Mitochondrial intermediate peptidase (MIPEP) in Bos taurus [F1MX73]

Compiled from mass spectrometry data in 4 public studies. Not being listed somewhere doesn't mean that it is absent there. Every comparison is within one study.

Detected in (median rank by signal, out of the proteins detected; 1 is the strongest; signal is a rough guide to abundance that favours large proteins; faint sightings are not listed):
- MDBK cells (Bos taurus with Caprine alphaherpesvirus 1) [rank 1300 of 3100 (1 study)]
- MDBK cells [rank 1400 of 3100 (1 study)]
- kidney [rank 1900 of 5200 (1 study)]
- sperm [rank 1400 of 2500 (1 study)]

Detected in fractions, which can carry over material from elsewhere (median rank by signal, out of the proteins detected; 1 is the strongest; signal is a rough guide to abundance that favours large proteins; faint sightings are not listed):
- heart, mitochondria [rank 890 of 3500 (1 study)]